Title: GSP1, GTP-binding nuclear protein GSP1/CNR1 in Saccharomyces cerevisiae [P32835]

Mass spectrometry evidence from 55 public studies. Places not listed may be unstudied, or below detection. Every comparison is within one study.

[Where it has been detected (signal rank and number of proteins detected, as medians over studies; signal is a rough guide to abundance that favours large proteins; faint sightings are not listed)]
cultured cells  rank 210 of 2800 (51 studies, middle half 160 to 430)
colonies  rank 350 of 2500 (1 study)

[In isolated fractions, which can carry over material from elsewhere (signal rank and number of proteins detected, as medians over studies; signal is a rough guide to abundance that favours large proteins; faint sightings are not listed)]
cultured cells, soluble fraction  rank 81 of 2200 (2 studies, 65 to 97)
cultured cells, cytosol  rank 130 of 2600 (1 study)
cultured cells, insoluble fraction  rank 200 of 2800 (1 study)
cultured cells, 12,000 g pellet  rank 240 of 3600 (1 study)
cultured cells, 24,000 g pellet  rank 240 of 3400 (1 study)
cultured cells, 3,000 g pellet  rank 280 of 3900 (1 study)
cultured cells, 6,000 g pellet  rank 300 of 4000 (1 study)
cultured cells, 1,000 g pellet  rank 310 of 3900 (1 study)
cultured cells, 78,000 g pellet  rank 290 of 2800 (1 study)
cultured cells, chromatin  rank 1100 of 4600 (1 study)

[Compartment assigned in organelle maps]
nucleus  yeast cells

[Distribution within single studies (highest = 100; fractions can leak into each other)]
fractions of cultured cells: cytosol 100, 3,000 g pellet 36, 1,000 g pellet 28, 12,000 g pellet 27, down to 78,000 g pellet 17

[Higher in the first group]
clarified lysate of Saccharomyces cerevisiae BY4742 cells from log-phase culture; desiccated and rehydrated soluble fraction vs total lysate: 1.8× (n=3)

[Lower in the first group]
Saccharomyces cerevisiae anchor-away strain cells; 42 °C for 30 min vs 25 °C, control strain: 1.5× (n=3)

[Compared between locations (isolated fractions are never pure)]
high-speed sedimentation fractions of cross-linked lysate of Saccharomyces cerevisiae cells expressing Myc-tagged Tpk3; pellet vs supernatant fraction, unstressed: 22× lower (n=3)
Saccharomyces cerevisiae cells expressing Elo3 bait grown in SCD complete medium; Elo3-isolated ER membranes vs whole cell lysate: 1.4× lower (n=3)
Saccharomyces cerevisiae cells expressing Rtn1 bait grown in SCD complete medium; Rtn1-isolated ER membranes vs whole cell lysate: 1.3× lower (n=3)

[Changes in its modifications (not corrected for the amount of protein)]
T12 phosphorylation (P32835): Saccharomyces cerevisiae wild-type cells grown in synthetic dextrose complete medium; nitrogen starvation vs exponential growth, wild type: 1.5× higher (n=6)